Title: Pseudomonas putida OmpA family protein (PP_1121) [Q88NT3]

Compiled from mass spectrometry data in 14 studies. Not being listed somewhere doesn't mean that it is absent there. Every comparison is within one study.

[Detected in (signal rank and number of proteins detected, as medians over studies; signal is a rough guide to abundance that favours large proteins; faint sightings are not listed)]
• cultured cells; #310 of 2000 (14 studies, middle half 200 to 410)

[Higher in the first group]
• fleQ deletion vs parent strain — engineered Pseudomonas putida KT2440 strain 2162 cells — 2x (n=4)
• acetate vs glucose as carbon source — Pseudomonas putida KT2440 wild-type strain cultures — 4.5x (n=3)
• 24 h vs 8 h in deepwell plates — Pseudomonas putida KT2440 engineered strain 2595 — 2.5x (n=3)
• 48 h vs 8 h in deepwell plates — Pseudomonas putida KT2440 engineered strain 2595 — 3.1x (n=3)
• 48 h vs 8 h in tubes — Pseudomonas putida KT2440 engineered strain 2595 — 1.7x (n=3)

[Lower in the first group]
• L-malate added to D-alanine vs D-alanine alone — engineered Pseudomonas putida KT2440 strain grown in M9 minimal medium — 1.9x (n=3)
• isoprenol vs no isoprenol — Pseudomonas putida KT2440 strain HGL0640 cultured in M9 glucose medium — 2.7x (n=3)
• 30 mM NaF vs no NaF in PP_3125 deletion — Pseudomonas putida KT2440 cells in early exponential growth — 1.7x (n=3)